Title: BSD domain-containing protein 1 (BSDC1), Gallus gallus

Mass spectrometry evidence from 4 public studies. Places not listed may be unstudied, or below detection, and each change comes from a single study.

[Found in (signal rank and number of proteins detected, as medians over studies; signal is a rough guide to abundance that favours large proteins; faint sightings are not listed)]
- bursa of Fabricius (Gallus gallus with Reticuloendotheliosis virus); no. 2900 of 5600 (1 study)
- midbrain; no. 3500 of 5800 (1 study)
- DT40 cells; no. 4100 of 6100 (1 study)

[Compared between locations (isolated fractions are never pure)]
- migrasomes (collagen) vs cell body [Gallus gallus embryo cells]: 2.4-fold lower (n=3)
- migrasomes (trypsin) vs cell body [Gallus gallus embryo cells]: 2.4-fold lower (n=2)